# Glycine max LOC100305601 – NAD(P)H dehydrogenase (quinone)

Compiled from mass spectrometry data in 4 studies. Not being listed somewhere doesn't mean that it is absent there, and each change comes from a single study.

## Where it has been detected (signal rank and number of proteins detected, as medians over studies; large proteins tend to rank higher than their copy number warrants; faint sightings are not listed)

  root; no. 530 of 5500 (1 study)
  leaf; no. 310 of 1900 (3 studies, 290 to 380)
  leaf (Glycine max with Tetranychus urticae); no. 360 of 840 (1 study)

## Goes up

  Tetranychus urticae infestation (21 days) vs not infested [leaves of soybean plants (Glycine max)]: 2.4x (n=3)